# des (ATP synthase subunit delta, mitochondrial) in Neurospora crassa

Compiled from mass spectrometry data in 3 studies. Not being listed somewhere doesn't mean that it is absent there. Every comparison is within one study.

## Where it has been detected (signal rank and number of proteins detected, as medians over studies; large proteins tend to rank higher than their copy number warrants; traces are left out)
- cultured cells: #760 of 3200 (2 studies, 490 to 1000)
- conidia: #1400 of 3600 (1 study)
- mycelium: #1400 of 3600 (1 study)